Nadk (NAD kinase) in Mus musculus

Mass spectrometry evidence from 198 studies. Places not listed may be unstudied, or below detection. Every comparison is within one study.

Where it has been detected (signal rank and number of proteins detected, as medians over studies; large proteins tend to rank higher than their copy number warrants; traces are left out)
peritoneal macrophages | no. 1200 of 6800 (1 study)
RAW264.7 cells | no. 1100 of 5300 (3 studies, 960 to 1700)
bone marrow inflammatory monocytes | no. 1500 of 6700 (1 study)
lineage-negative bone marrow cells | no. 1200 of 4000 (1 study)
spinal cord macrophages | no. 1800 of 8400 (1 study)
Hoxb8-derived neutrophils | no. 1200 of 3900 (1 study)
immortalized bone marrow-derived macrophages | no. 1300 of 4400 (5 studies, 790 to 3400)
bone marrow neutrophils | no. 1300 of 4000 (3 studies, 700 to 1400)
bone marrow monocytes | no. 1400 of 4100 (1 study)
blood myeloid cells | no. 1700 of 6000 (1 study)
splenic red pulp macrophages | no. 1800 of 6400 (1 study)
bone marrow | no. 2100 of 7600 (2 studies, 1900 to 2200)
forearm bone | no. 2000 of 6400 (1 study)
preosteoclasts | no. 1900 of 5600 (1 study)
pelvis | no. 2000 of 6100 (1 study)
lung neutrophils | no. 1600 of 4000 (2 studies, 650 to 2600)
femur | no. 2100 of 6200 (1 study)
γδT17 cells | no. 2100 of 6100 (1 study)
Hoxb8-derived macrophages | no. 1900 of 5100 (2 studies, 1700 to 2200)
calvaria | no. 1900 of 4600 (1 study)
cultured microglia | no. 2400 of 7000 (1 study)
J774A.1 cells | no. 2300 of 5900 (1 study)
synovial fluid cells | no. 1700 of 3100 (1 study)
peritoneal exudate cells | no. 2100 of 4700 (1 study)
AML cells | no. 2300 of 5600 (1 study)
RAW264.7 cells (Mus musculus with Streptococcus suis) | no. 1600 of 2800 (1 study)
bone marrow-derived dendritic cells | no. 1800 of 3200 (1 study)
leukemia stem cells | no. 2600 of 6100 (2 studies, 1900 to 3300)
tenocytes | no. 2600 of 6200 (1 study)
peritoneal mast cells | no. 2300 of 4700 (1 study)
BMA3.1A7 cells | no. 2500 of 5500 (1 study)
adipose tissue | no. 2800 of 6500 (1 study)
bone marrow-derived macrophages | no. 2700 of 6200 (8 studies, middle half 2300 to 3100)
gonadal adipose tissue | no. 2900 of 6400 (1 study)
E0771 cells | no. 2800 of 6000 (1 study)
IMG microglial cells | no. 3300 of 7700 (2 studies, 2900 to 3700)
blood progenitor cells | no. 3400 of 8300 (1 study)
brown adipose tissue | no. 2800 of 5300 (7 studies, 2200 to 3700)
C2C12 cells | no. 3100 of 6100 (2 studies, 2700 to 3500)
subcutaneous adipose tissue | no. 3100 of 6200 (2 studies, 2500 to 3800)
visceral adipose tissue | no. 3200 of 6400 (2 studies, 2800 to 3600)
blastocyst | no. 2900 of 5200 (2 studies, 2900 to 3000)
pluripotent stem cells | no. 3400 of 7000 (1 study)
CD8+ T cells | no. 3500 of 6900 (6 studies, 1400 to 4700)
spleen | no. 3700 of 7800 (8 studies, middle half 3400 to 4300)
small intestine | no. 3300 of 6000 (2 studies, 2700 to 3900)
alveolar macrophages | no. 2700 of 4000 (1 study)
B cells | no. 3800 of 7500 (1 study)
subcutaneous white adipose tissue | no. 3400 of 6100 (3 studies, 3000 to 4400)
colon | no. 4100 of 8800 (3 studies, 4000 to 4700)
neuroblastoma tumor | no. 4000 of 8200 (2 studies, 2200 to 5800)
embryonic stem cells | no. 3300 of 5600 (5 studies, 2700 to 5300)
jejunum | no. 3900 of 7600 (2 studies, 2200 to 5700)
liver | no. 3400 of 5700 (44 studies, middle half 2800 to 3700)
intestine | no. 3300 of 5300 (2 studies, 1800 to 4800)
muscle stem cells | no. 3800 of 6900 (1 study)
BV-2 cells | no. 3600 of 6200 (3 studies, 3200 to 3600)
pancreatic cancer organoids | no. 3300 of 5100 (1 study)
sciatic nerve | no. 3900 of 7000 (3 studies, 3600 to 4400)
microglia | no. 3900 of 7000 (3 studies, 3700 to 4900)
B16-F10 cells | no. 4000 of 7400 (1 study)
N9 microglia | no. 3800 of 6300 (1 study)
CGR8 cells | no. 3700 of 6000 (1 study)
gonadal white adipocytes | no. 4200 of 7600 (1 study)
lung | no. 4100 of 7400 (8 studies, middle half 3700 to 4800)
striatum | no. 3400 of 5100 (1 study)
pancreas | no. 4100 of 7400 (2 studies, 2800 to 5400)
immortalized macrophages | no. 3400 of 4900 (1 study)
mast cells | no. 4000 of 6600 (1 study)
ML-1 cells | no. 4100 of 7000 (1 study)
large intestine | no. 4200 of 7300 (1 study)
liver sinusoidal endothelial cells | no. 4000 of 6500 (1 study)
epididymal white adipose tissue | no. 3900 of 6200 (3 studies, 2800 to 4100)
kidney | no. 4400 of 7400 (5 studies, 1800 to 5300)
embryonic fibroblasts | no. 4600 of 8000 (6 studies, 2300 to 5300)
intestinal epithelial cells | no. 4400 of 7300 (1 study)
hippocampus | no. 4100 of 6200 (2 studies, 3400 to 4900)
testis | no. 5000 of 8900 (2 studies, 4300 to 5600)
MutuDC cells | no. 4200 of 6400 (1 study)
thymus | no. 4700 of 7900 (2 studies, 4600 to 4800)
Th2 cells | no. 4500 of 7200 (1 study)
hepatocytes | no. 4700 of 7700 (2 studies, 4300 to 5100)
colon epithelial cells | no. 4600 of 7300 (2 studies, 4500 to 4700)
CD4+ T cells | no. 4600 of 7100 (1 study)
activated B cells | no. 4900 of 7800 (2 studies, 4200 to 5500)
cortical astrocytes | no. 4500 of 6500 (1 study)
kidney glomerulus | no. 5300 of 8800 (1 study)
mammary xenograft tumor (Homo sapiens with Mus musculus) | no. 5100 of 8100 (1 study)
podocytes | no. 5000 of 7400 (1 study)
stomach | no. 5200 of 7700 (2 studies, 4600 to 5800)
anterior presomitic mesoderm | no. 5100 of 7500 (1 study)
thoracic aorta | no. 5200 of 7900 (1 study)
posterior presomitic mesoderm | no. 5100 of 7400 (1 study)
somites | no. 5100 of 7500 (1 study)
spinal cord stem cell cultures | no. 5400 of 7700 (1 study)
brain | no. 6200 of 10000 (2 studies, 5800 to 6600)
cerebral cortex | no. 5900 of 8600 (1 study)
glomeruli | no. 6600 of 9700 (1 study)

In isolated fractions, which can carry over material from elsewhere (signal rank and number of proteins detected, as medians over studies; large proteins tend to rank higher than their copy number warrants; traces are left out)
bone marrow, cytoplasm | no. 620 of 7300 (1 study)
bone marrow neutrophils, neutrophil extracellular traps | no. 560 of 4600 (1 study)
bone marrow neutrophils, neutrophil extracellular traps (Mus musculus with SFTS virus) | no. 820 of 4200 (1 study)
bone marrow, membranes | no. 2400 of 8500 (1 study)

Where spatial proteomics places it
cytoplasm | liver

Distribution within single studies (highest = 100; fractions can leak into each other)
cultured microglia 100, BV-2 cells 47, microglia 13
liver 100, kidney 70, brain 41
bone marrow 100, small intestine 61, gonadal adipose tissue 57, subcutaneous white adipose tissue 55, down to brain 20
fractions of 4T1 cells: blebbisomes 100, large extracellular vesicles 78, motile vesicles 72, 2800 g pellet 52, down to small extracellular vesicles 49

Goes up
primary B cells from mouse lymph nodes, activated in culture; LPS + IL-4 stimulation vs naive: 5.8-fold (n=3)
primary B cells from mouse lymph nodes; activated vs naive: 2.6-fold (n=3)
CD19+ B cells sorted from lymph nodes of adult C57BL/6 mice; LPS and IL-4 (24 h) vs naive: 2.5-fold (n=3)
B cells purified from lymph nodes of adult C57BL/6 mice; anti-CD40 (40 h) vs naive: 5.2-fold (n=3)
B cells purified from lymph nodes of adult C57BL/6 mice; anti-CD40 + IL-4 (40 h) vs naive: 2.1-fold (n=3)
B cells purified from lymph nodes of adult C57BL/6 mice; anti-IgM (40 h) vs naive: 3.8-fold (n=3)
B cells purified from lymph nodes of adult C57BL/6 mice; anti-IgM + anti-CD40 (40 h) vs naive: 6.7-fold (n=3); this study has 2 more such comparisons
single pre-implantation mouse embryos; FOXO inhibitor vs none, both with L-carnitine under mTOR inhibitor for 5 days: 2.1-fold (n=5)
cytoplasmic fraction of bone marrow cells from INR leukemic mice co-cultured with bone marrow endothelial cells; Compound 27 Elovl1 inhibitor (5 days) vs vehicle: 2.8-fold (n=3)
bone marrow-derived macrophages from mice; LPS (24 h) vs untreated, wild type: 4.1-fold (n=3)
bone marrow-derived macrophages from mice; LPS (48 h) vs untreated, wild type: 5.7-fold (n=3)
bone marrow-derived macrophages differentiated in vitro with M-CSF from C57BL/6J mice; LPS (10 ng/ml, 24 h) vs untreated: 2-fold (n=4)
bone marrow-derived macrophages from C57BL/6 mice differentiated in culture with M-CSF; PGN4.9 nanoadjuvant vs no nanoadjuvant, in IL-4-polarised macrophages: 6.6-fold (n=3)
brown adipose tissue of mice; Emc3 knockout vs floxed control: 1.6-fold (n=3)
decellularized extracellular matrix of colon from mice; DSS colitis day 80 vs healthy: 5.2-fold (n=5)
mouse embryonic fibroblasts and early iPSC colonies during reprogramming with Yamanaka factors; day 3 vs day 0 of reprogramming, CYLD-deficient: 1.6-fold (n=3)
mouse EPP2 pancreatic cancer cells with doxycycline-induced Cas9; Elp3 knockout vs control, both DMSO: 1.6-fold (n=5)
neutrophils differentiated from mouse Hoxb8 cells for 4 days vs mouse Hoxb8 cell-derived progenitors, before differentiation; day 4 neutrophils vs day 0 progenitors, control cells: 7.8-fold (n=3)
immortalized adult-derived mouse microglial (IMG) cells; LPS (24 h) vs untreated, in wild type cells: 4-fold (n=3)
immortalized adult-derived mouse microglial (IMG) cells; LPS (24 h) vs untreated, in Kdm5b knockout cells: 4.1-fold (n=3)
immortalised bone marrow-derived macrophages (iBMDM) from mice, control sgRNA; LPS (6 h) vs untreated: 1.8-fold (n=4)
immortalised bone marrow-derived macrophages (iBMDM) from mice, control sgRNA; LPS (12 h) vs untreated: 2.8-fold (n=4)
immortalized bone-marrow-derived macrophages from mice; Pam3CSK4 (100 ng/mL, 6 h) vs untreated: 1.8-fold (n=3)
immortalized bone-marrow-derived macrophages from mice; extracellular Kdo2-lipid A (1 ng/mL, 24 h) vs untreated: 2.1-fold (n=3)
immortalized bone-marrow-derived macrophages from mice; transfected Kdo2-lipid A (1 ng/mL, 24 h) vs untreated: 2.1-fold (n=3)
immortalized bone-marrow-derived macrophages from mice; Pam3CSK4 priming then transfected Kdo2-lipid A vs untreated: 2.2-fold (n=3)
immortalized bone-marrow-derived macrophages from mice; Pam3CSK4 priming then transfected lipid IVa vs untreated: 1.8-fold (n=3)
immortalized mouse macrophages (wild type); LPS (24 h) vs untreated: 12-fold (n=3)
immortalized mouse macrophages with CRISPR MARCKS knockout; LPS (24 h) vs untreated, in MARCKS knockout cells: 6.4-fold (n=3)
J774.2 mouse macrophage cells; Mycobacterium tuberculosis infection (MOI 5, 24 h) vs uninfected: 2.6-fold (n=3)
mouse macrophages in culture; Neisseria OMVs (50 µg/mL, 24 h) vs PBS: 1.9-fold (n=3)
macrophages differentiated in culture from mouse Hoxb8 progenitors with M-CSF; LPS (100 ng/ml, 24 h) vs untrained: 1.9-fold (n=4)
macrophages differentiated in culture from mouse Hoxb8 progenitors with M-CSF; poly(I:C) (10 µg/ml, 24 h) vs untrained: 2.3-fold (n=4)
mouse MH22a hepatoma cells; tirapazamine-resistant subline (kept in 5 µM tirapazamine) vs parental line: 1.3-fold (n=3)
MutuDC dendritic cell line from mouse; CpG vs mock: 3.4-fold (n=3)
RAW264.7-Dox-Cas9 mouse macrophage cells with Cas9 induced by doxycycline; LPS vs untreated, in ROSA control knockout cells: 2.1-fold (n=3)
back skin of adult mice; imiquimod with vehicle gel vs vehicle gel only: 1.8-fold (n=6)

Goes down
secreted proteins in concentrated culture supernatant of mouse 9091 pancreatic cancer cells; trametinib plus nintedanib (3 days) vs untreated: 2.4-fold (n=3)
secreted proteins in concentrated culture supernatant of mouse 9091 pancreatic cancer cells; trametinib plus nintedanib (7 days) vs untreated: 2.8-fold (n=3)
primary B cells from mouse lymph nodes, activated in culture; rapamycin vs no rapamycin, both with anti-IgM + anti-CD40 + IL-4: 1.9-fold (n=3)
CD8 T cells sorted from lymph nodes of P14 TCR-transgenic mice after in vitro peptide stimulation; PD184352 (2 uM) vs no inhibitor, both GP33-stimulated for 24 h: 1.5-fold (n=3)
EpCAM+ colonic epithelial cells sorted from distal colon of C57BL/6 mice; wild-type C. rodentium-attached cells (6 dpi) vs uninfected: 1.5-fold (n=3)
EpCAM+ colonic epithelial cells sorted from distal colon of C57BL/6 mice; CRM12 C. rodentium-attached cells (6 dpi) vs uninfected: 1.4-fold (n=3)
mouse embryonic fibroblasts and early iPSC colonies during reprogramming with Yamanaka factors; CYLD-deficient vs wild-type, day 3 of reprogramming: 2.1-fold (n=3)
mouse embryonic fibroblasts and early iPSC colonies during reprogramming with Yamanaka factors; CYLD-deficient vs wild-type, day 4 of reprogramming: 2-fold (n=3)
46C mouse embryonic stem cells; 2i + LIF medium vs serum + LIF medium: 1.5-fold (n=2)
cultured mouse keratinocytes co-cultured with dermal fibroblasts; Foxn1 overexpression vs GFP control, both in normoxia: 1.5-fold
liver of mice; liver-specific Lonp1 knockout vs wild type: 1.6-fold (n=3)
back skin of adult mice; cligosiban vs vehicle gel, both with imiquimod: 1.5-fold (n=6)
sorted male germ cells from mouse testis; early diplotene vs late pachytene spermatocytes: 1.7-fold (n=3)

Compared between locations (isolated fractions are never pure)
Mus musculus; kidney vs brain: 1.7-fold higher (n=2)
Mus musculus nuclear extract; kidney vs liver, ZT4: 3-fold lower (n=3)
Mus musculus nuclear extract; kidney vs liver, ZT7: 3-fold lower (n=3)
Mus musculus nuclear extract; kidney vs liver, ZT10: 1.9-fold lower (n=3)
Mus musculus; liver vs brain: 2.4-fold higher (n=2)
Mus musculus nuclear extract; lung vs liver, ZT7: 2.5-fold lower (n=3)
Mus musculus nuclear extract; lung vs liver, ZT10: 3.9-fold lower (n=3)
Mus musculus; pDC vs cDC2: 3.1-fold lower (n=4)

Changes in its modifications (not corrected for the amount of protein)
S46 phosphorylation (P58058): mouse 3T3-L1 adipocytes differentiated in culture; insulin (100 nM, 10 min) vs no insulin, in dexamethasone-treated cells: 2.1-fold higher (n=4)
S46 phosphorylation (P58058): mouse 3T3-L1 adipocytes differentiated in culture; insulin (100 nM, 10 min) vs no insulin, in TNF-treated cells: 2-fold higher (n=4)
S46 phosphorylation (P58058): mouse 3T3-L1 adipocytes differentiated in culture; insulin (100 nM, 10 min) vs no insulin, in MPQ-treated cells: 4.9-fold higher (n=4)
S46 phosphorylation (P58058): mouse 3T3-L1 adipocytes differentiated in culture; TNF vs untreated, both insulin-stimulated: 2.6-fold higher (n=4)
S46 phosphorylation (P58058): cultured hippocampal neurons from mouse embryos (DIV21); high KCl (56 mM, 5 min) vs low KCl (5.6 mM, 5 min): 1.5-fold higher (n=4)
S48 phosphorylation (P58058): mouse Ba/F3 pro-B cells expressing JAK2; EPO vs untreated, wild-type JAK2: 4.3-fold higher (n=4)
S48 phosphorylation (P58058): mouse Ba/F3 pro-B cells expressing JAK2; ruxolitinib and EPO vs EPO alone, wild-type JAK2: 2.1-fold lower (n=4)
S50 phosphorylation (P58058): mouse embryonic stem cells (E14TG2a) differentiated towards epiblast-like cells; 30 min of epiblast-like cell induction vs untreated: 5.7-fold lower (n=4)
S50 phosphorylation (P58058): mouse embryonic stem cells (E14TG2a) differentiated towards epiblast-like cells; 72 h of epiblast-like cell induction vs untreated: 2.6-fold lower (n=4)
S64 phosphorylation (P58058): mouse 3T3-L1 adipocytes differentiated in culture; chronic insulin vs untreated, both insulin-stimulated: 3.1-fold lower (n=4)
S64 phosphorylation (P58058): mouse Ba/F3 pro-B cells expressing JAK2; EPO vs untreated, wild-type JAK2: 2.7-fold higher (n=4)
S64 phosphorylation (P58058): mouse Ba/F3 pro-B cells expressing JAK2; ruxolitinib and EPO vs EPO alone, wild-type JAK2: 3.7-fold lower (n=4)
S64 phosphorylation (P58058): quiescent primary lung fibroblasts from mice, grown to confluence in culture; 32 °C vs 37 °C, both in 350 mOsm/l medium: 1.3-fold lower (n=2)